Title: Semaphorin-6B (SEMA6B), Homo sapiens

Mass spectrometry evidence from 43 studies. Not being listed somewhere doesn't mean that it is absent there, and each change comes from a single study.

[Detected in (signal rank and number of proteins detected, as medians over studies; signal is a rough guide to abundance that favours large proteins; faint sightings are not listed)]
- COR-L24 cells; #1000 of 8500 (1 study)
- cerebrospinal fluid; #820 of 1500 (2 studies, 740 to 900)
- blood outgrowth endothelial cells; #2200 of 8300 (1 study)
- endothelial colony forming cells; #2400 of 8300 (1 study)
- cardiac endothelial cells; #2700 of 8400 (1 study)
- monocytes (Homo sapiens with Zika virus); #1700 of 2800 (1 study)
- EA.hy926 cells; #3000 of 7900 (2 studies, 2300 to 3600)
- lung endothelial cells; #3200 of 8500 (1 study)
- monocytes; #1900 of 3000 (1 study)
- liver sinusoidal endothelial cells; #3000 of 6800 (1 study)
- liver endothelial cells; #3400 of 8400 (1 study)
- kidney endothelial cells; #3600 of 8500 (1 study)
- brain endothelial cells; #3600 of 8500 (1 study)
- D283 Med cells; #3800 of 9600 (1 study)
- dermal lymphatic endothelial cells; #2700 of 4600 (1 study)
- aortic endothelial cells; #4000 of 8600 (1 study)
- brain microvascular endothelial cells; #4000 of 6500 (2 studies, 3100 to 4900)
- NCI-H2030 cells; #3900 of 6200 (1 study)
- HUVEC; #4900 of 8900 (2 studies, 3700 to 6000)
- HepG2 cells; #4700 of 8200 (4 studies, 3300 to 6600)
- induced neurons; #5400 of 7800 (2 studies, 3900 to 6900)
- iPSC-derived cardiomyocytes; #6500 of 11000 (1 study)
- U2OS cells; #6100 of 9300 (2 studies, 5600 to 6600)
- Huh7 cells; #7200 of 11000 (1 study)

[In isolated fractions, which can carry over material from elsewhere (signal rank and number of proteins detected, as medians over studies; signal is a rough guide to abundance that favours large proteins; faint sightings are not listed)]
- Man-13 embryonic stem cells, culture medium; #130 of 2300 (1 study)
- CD14+ monocytes, cell surface; #140 of 500 (1 study)

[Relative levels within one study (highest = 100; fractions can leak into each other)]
- COR-L24 cells 100, KYSE-270 cells 1
- NCI-H23 cells culture medium 100, NCI-H1975 cells culture medium 74, NCI-H1437 cells culture medium 23

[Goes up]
- day 1 vs day 0 of neuronal differentiation — H9 human embryonic stem cells differentiating into induced neurons by NGN2 induction — 7.4-fold (n=2)
- day 2 vs day 0 of neuronal differentiation — H9 human embryonic stem cells differentiating into induced neurons by NGN2 induction — 7.6-fold (n=2)
- day 4 vs day 0 of neuronal differentiation — H9 human embryonic stem cells differentiating into induced neurons by NGN2 induction — 3-fold (n=2)
- day 6 vs day 0 of neuronal differentiation — H9 human embryonic stem cells differentiating into induced neurons by NGN2 induction — 3.2-fold (n=2); this study has 3 more such comparisons
- iPSC-derived endothelial cells (day 21) vs undifferentiated iPSCs — human iPSC-derived endothelial cells vs human induced pluripotent stem cells — 9.6-fold (n=3)
- day 3 of neuronal differentiation vs undifferentiated iPSCs — human KOLF2.1J iPSCs differentiated into neurons in culture — 3.2-fold (n=5)
- day 10 of neuronal differentiation vs undifferentiated iPSCs — human KOLF2.1J iPSCs differentiated into neurons in culture — 2-fold (n=5)
- differentiation day 2 (48 h) vs proliferating myoblasts (day -1) — immortalized human KM155C25 skeletal muscle satellite cells — 1.7-fold (n=3)
- differentiation day 3 (72 h) vs proliferating myoblasts (day -1) — immortalized human KM155C25 skeletal muscle satellite cells — 1.5-fold (n=3)
- miR-143 mimic vs scrambled control miRNA — primary human retinal endothelial cells — 4.3-fold (n=4)
- temozolomide for 6 days vs untreated — human U251 glioblastoma cells under continuous temozolomide treatment — 1.6-fold (n=5)

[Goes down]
- covalent PIN1 inhibitor CL41 vs DMSO — cultured human cells — 1.5-fold (n=2)
- acetaminophen plus interleukin-6 vs interleukin-6 alone — human HepG2 hepatoma cells — 1.7-fold (n=3)
- diclofenac plus interleukin-6 vs interleukin-6 alone — human HepG2 hepatoma cells — 1.6-fold (n=3)
- acetaminophen vs DMSO vehicle — human HepG2 hepatoma cells — 1.6-fold (n=3)
- NCGC-6782 (1 µM, 24 h) vs DMSO — human HT-1080 cells — 5.7-fold (n=4)
- PHD2 and GSTP1 double knockout vs control — human HT29 colorectal cancer cells — quantified only in Control (n=3)
- LPS (6 h) vs unstimulated — human iPSC-derived macrophages (KOLF2 line) differentiated in culture — 2.9-fold (n=3)
- extracellular ORF8 (48 h) vs mock — human monocyte-derived M1 macrophages (M-CSF differentiated, then LPS and IFN-γ for 2 days) — 3.4-fold (n=3)
- laminar shear stress vs static — human umbilical vein endothelial cells (HUVEC) cultured under flow or static conditions — 2.7-fold (n=4)
- laminar vs oscillatory shear stress — human umbilical vein endothelial cells (HUVEC) cultured under flow or static conditions — 3.1-fold (n=4)

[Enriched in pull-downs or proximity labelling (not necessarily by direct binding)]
- anti-PD-L1 proximity biotinylation pull-down vs IgG1 isotype control — streptavidin pull-downs of surface proximity-biotinylated proteins from human BLM melanoma cells — 3.8-fold (n=3)
- 3xFLAG-AMBRA1 pull-down vs 3xFLAG alone — anti-FLAG pull-downs from human BT-12 atypical teratoid rhabdoid tumor cells — quantified only in BT12 AMBRA1 (n=5)
- EPHB6-BirA*-FLAG pull-down vs YFP-BirA*-FLAG control — streptavidin pull-downs from human Flp-In T-REx HEK293 cells expressing BirA* fusion proteins, treated with tetracycline and biotin — quantified only in EPHB6 bait (n=3)

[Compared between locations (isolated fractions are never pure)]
- blood outgrowth endothelial cells vs umbilical vein endothelial cells, both untreated — Homo sapiens — 2.1-fold higher (n=3)

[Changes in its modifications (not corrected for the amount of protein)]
- T709 phosphorylation (Q9H3T3): 10% serum (10 min) vs untreated — human ML-1 cells — 6.1-fold lower (n=4)
- T713 phosphorylation (Q9H3T3): 10% serum (10 min) vs untreated — human MIA PaCa-2 cells — 5.2-fold lower (n=4)
- T713 phosphorylation (Q9H3T3): 10% serum (10 min) vs untreated — human ML-1 cells — 8.7-fold lower (n=4)
- T790 phosphorylation (Q9H3T3): 10% serum (10 min) vs untreated — human MIA PaCa-2 cells — 2-fold lower (n=4)
- T790 phosphorylation (Q9H3T3): cisplatin for 24 h vs untreated, V5 control cells — human OVCAR5 ovarian cancer cells — 2-fold higher (n=4)
- T790 phosphorylation (Q9H3T3): cisplatin for 24 h vs untreated, V5-CT45 cells — human OVCAR5 ovarian cancer cells — 2.3-fold higher (n=4)
- T805 phosphorylation (Q9H3T3): 10% serum (10 min) vs untreated — human ML-1 cells — 51-fold higher (n=4)
- T848 phosphorylation (Q9H3T3): 8 days vs 0 min of differentiation — human pluripotent stem cells differentiating into cerebral organoids — 3.1-fold higher (n=4)